PTPRCAP (Protein tyrosine phosphatase receptor type C-associated protein), Homo sapiens [Q14761]

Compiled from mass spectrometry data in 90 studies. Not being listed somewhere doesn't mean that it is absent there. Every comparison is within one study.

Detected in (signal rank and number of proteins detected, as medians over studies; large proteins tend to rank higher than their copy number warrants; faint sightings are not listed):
  CD8+ CAR-T cells: rank 280 of 6400 (1 study)
  CD4+ CAR-T cells: rank 380 of 5100 (1 study)
  CD8+ T cell clones: rank 310 of 2800 (1 study)
  gastric tumor tissue immune cells: rank 330 of 1600 (1 study)
  B-ALL cells: rank 360 of 1800 (1 study)
  peripheral blood mononuclear cells: rank 650 of 5900 (3 studies, 450 to 2900)
  chronic lymphocytic leukemia cells: rank 560 of 3800 (3 studies, 400 to 900)
  bronchoalveolar lavage fluid: rank 810 of 4600 (1 study)
  Burkitt lymphoma tumor: rank 840 of 4900 (1 study)
  CD4+ T cells: rank 910 of 5200 (4 studies, 630 to 1200)
  regulatory T cells: rank 730 of 3100 (1 study)
  tonsil: rank 960 of 5000 (1 study)
  conventional CD4+ T cells: rank 760 of 3000 (1 study)
  T cells: rank 840 of 3300 (6 studies, 270 to 1900)
  LOUCY cells: rank 890 of 3600 (1 study)
  umbilical cord blood: rank 690 of 2200 (1 study)
  CD8+ T cells: rank 730 of 2400 (4 studies, 440 to 880)
  MOLT-16 cells: rank 880 of 3400 (1 study)
  CD3+ T cells: rank 850 of 3100 (1 study)
  spleen: rank 900 of 3200 (1 study)
  Jurkat cells: rank 1300 of 6500 (13 studies, middle half 1000 to 2500)
  naive B cells: rank 920 of 3300 (2 studies, 910 to 940)
  activated CD4+ T cells: rank 960 of 3400 (1 study)
  naive T cells: rank 1200 of 5400 (1 study)
  thymus: rank 960 of 3100 (1 study)
  induced regulatory T cells: rank 1100 of 3500 (1 study)
  intestine: rank 930 of 2600 (1 study)
  CD4+CCR6+ T cells: rank 1300 of 5000 (1 study)
  B cells: rank 830 of 2000 (1 study)
  RS4;11 cells: rank 1500 of 5800 (1 study)
  memory T cells: rank 1500 of 5500 (1 study)
  pelvis bone marrow: rank 1700 of 5500 (1 study)
  HSB-2 cells: rank 1400 of 3300 (1 study)
  CCRF-CEM cells: rank 1500 of 3600 (1 study)
  KG-1a cells: rank 2100 of 6000 (1 study)
  KARPAS-45 cells: rank 1700 of 3400 (1 study)
  P12-ICHIKAWA cells: rank 1700 of 3300 (1 study)
  SUP-T1 cells: rank 1700 of 3100 (1 study)
  PEER cells: rank 1800 of 3400 (1 study)
  melanoma tumor: rank 1600 of 2700 (1 study)
  rectal cancer: rank 2000 of 4000 (1 study)
  ALL-SIL cells: rank 1800 of 3300 (1 study)
  Ramos cells: rank 2700 of 6600 (3 studies, 1600 to 4500)
  blood: rank 2000 of 3400 (1 study)
  KG-1 cells: rank 2800 of 6000 (1 study)
  mobilized peripheral blood CD34+ cells: rank 3300 of 8300 (1 study)
  leukemic stem/progenitor cells: rank 3300 of 7800 (1 study)
  vertebra bone marrow: rank 2800 of 5400 (1 study)
  KBM-7 cells: rank 3400 of 7500 (1 study)
  ME-1 cells: rank 3000 of 5800 (1 study)
  urinary bladder: rank 2700 of 4600 (1 study)
  pelvis: rank 2900 of 5400 (1 study)
  skull bone marrow: rank 2600 of 4300 (1 study)
  lymphoma cell lines: rank 3800 of 9100 (1 study)
  NB4 cells: rank 3200 of 6000 (1 study)
  melanoma: rank 3200 of 6100 (2 studies, 2500 to 3900)
  MUTZ-3 cells: rank 2800 of 4200 (1 study)
  HL-60 cells: rank 3300 of 5700 (3 studies, 1200 to 4000)
  Kasumi-1 cells: rank 3000 of 4500 (1 study)
  SD-1 cells: rank 3400 of 5700 (1 study)
  PLB-985 cells: rank 3400 of 5900 (1 study)
  JeKo-1 cells: rank 3500 of 5500 (1 study)
  SET-2 cells: rank 3700 of 5900 (1 study)
  lung: rank 4400 of 8300 (2 studies, 3500 to 5300)
  AML blasts: rank 3500 of 5000 (1 study)
  ovarian tumor: rank 4700 of 8900 (1 study)
  breast tumor: rank 4200 of 6700 (1 study)
  head and neck squamous cell carcinoma tumor: rank 5000 of 9200 (1 study)
  TEX cells: rank 4300 of 6800 (1 study)
  MOLT-4 cells: rank 4300 of 6100 (1 study)
  colorectal tumor: rank 6700 of 10000 (1 study)

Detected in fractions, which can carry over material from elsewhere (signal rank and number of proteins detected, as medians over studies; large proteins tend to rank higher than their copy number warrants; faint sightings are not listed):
  P493-6 cells, membranes: rank 77 of 2700 (1 study)
  activated naive B cells, organelles: rank 43 of 470 (1 study)
  natural killer cells, extracellular vesicles: rank 87 of 700 (1 study)
  regulatory T cells, extracellular vesicles: rank 110 of 840 (1 study)
  B cells, cell surface: rank 96 of 380 (1 study)
  B cells, cell surface (Homo sapiens with Human gammaherpesvirus 4): rank 110 of 410 (1 study)
  CD8+ T cells, extracellular vesicles: rank 130 of 580 (1 study)
  CD4+ T cells, extracellular vesicles: rank 190 of 1000 (1 study)
  BEL-1 cells, cell surface: rank 300 of 2300 (1 study)
  apoptotic bodies, extracellular vesicles: rank 310 of 2200 (1 study)
  KOPN-8 cells, cell surface: rank 320 of 2100 (1 study)
  REH cells, cell surface: rank 620 of 2300 (1 study)
  EBV B lymphoblastoid cells, cell surface: rank 720 of 2700 (1 study)
  Jurkat cells, extracellular vesicles: rank 1300 of 4600 (1 study)

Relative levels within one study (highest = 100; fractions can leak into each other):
  Kupffer cells 100
  BEL-1 cells cell surface 100, KOPN-8 cells cell surface 96, EBV B lymphoblastoid cells cell surface 40, REH cells cell surface 40, down to BV-173 cells cell surface 2
  RS4;11 cells 100, KG-1a cells 58, KG-1 cells 35, ME-1 cells 31, down to UT-7 cells 3
  TALL-104 cells 100, MOLT-16 cells 83, Jurkat cells 58, CCRF-CEM cells 55, down to DND-41 cells 12
  Jurkat cells 100
  H929 cells extracellular vesicles 100
  gastric tumor tissue immune cells 100

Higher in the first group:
  chronically stimulated human primary CD8+ T cells expanded in culture | TWS119 (7 µmol/L) vs DMSO | 1.7× (n=3)
  intestinal biopsies (ileum or colon) from newly diagnosed, treatment-naive patients and healthy controls | Crohn's disease vs healthy control | 1.9× (n=67)
  human Jurkat T cells | activation for 18 h vs unstimulated | 1.7× (n=3)
  formalin-fixed paraffin-embedded liver tissue from patients with hepatocellular carcinoma | lymphocyte-rich hepatocellular carcinoma vs adjacent normal tissue | 13× (n=13)
  liver tissue of adults | autoimmune hepatitis vs metabolic dysfunction-associated steatotic liver disease | 1.8× (n=15)
  human OCI-Ly8 diffuse large B cell lymphoma cells | EZH2 inhibitor vs DMSO | 1.9× (n=4)
  human OCI-Ly8 diffuse large B cell lymphoma cells | DOT1L inhibitor plus EZH2 inhibitor vs DMSO | 1.5× (n=4)

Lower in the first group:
  human ALL-SIL T-cell acute lymphoblastic leukemia cells | triciribine (6 h) vs DMSO (6 h) | 1.4× (n=4)
  primary B cells isolated from human peripheral blood and cultured | EBV infection (2 days) vs uninfected | 2× (n=3)
  primary B cells isolated from human peripheral blood and cultured | EBV infection (4 days) vs uninfected | 4.3× (n=3)
  primary B cells isolated from human peripheral blood and cultured | EBV infection (7 days) vs uninfected | 5.8× (n=3)
  primary B cells isolated from human peripheral blood and cultured | EBV infection (14 days) vs uninfected | 7.1× (n=3)
  primary B cells isolated from human peripheral blood and cultured | EBV infection (28 days) vs uninfected | 8.3× (n=3)
  CD34-positive hematopoietic stem cells from mobilized peripheral blood of healthy donors, expanded in vitro | 14 days on 2D polystyrene vs day 0 | 3.7× (n=4)
  CD34-positive hematopoietic stem cells from mobilized peripheral blood of healthy donors, expanded in vitro | 14 days on 3D PDMS scaffolds vs day 0 | 3.2× (n=4)
  human HL-60 acute myeloid leukemia cells | venetoclax-azacitidine resistant subline vs parental | 2.2× (n=4)
  human OCI-Ly18 diffuse large B cell lymphoma cells | DOT1L inhibitor plus EZH2 inhibitor vs DMSO | 1.6× (n=4)
  in vitro stimulated primary human T cells | chronic vs acute stimulation at day 6 | 5.2× (n=3)
  in vitro stimulated primary human T cells | chronic vs acute stimulation at day 8 | 5.4× (n=3)

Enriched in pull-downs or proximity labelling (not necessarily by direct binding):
  KMT2A-rearranged B-cell precursor acute lymphoblastic leukemia patient-derived xenograft cells isolated from spleens of NSG mice | surface biotinylation pull-down vs non-biotinylated control | quantified only in Biotinylated (n=11)

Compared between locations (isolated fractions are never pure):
  Homo sapiens CD4+ T cells | membrane/organelle fraction vs cytosol, resting cells | 2.4× higher (n=3)
  Homo sapiens | monocytes vs CD8+ T cells | quantified only in CD8 T cells (n=4)
  Homo sapiens cell surface | RS4;11 B-ALL cells vs EBV B lymphoblastoid cells | quantified only in EBV B cells (n=3)

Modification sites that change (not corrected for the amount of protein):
  S99 phosphorylation (Q14761): human Jurkat T cells | activation for 15 min vs unstimulated | 1.7× lower (n=3)
  S99 phosphorylation (Q14761): human Jurkat T cells | activation for 6 h vs unstimulated | 3.3× lower (n=3)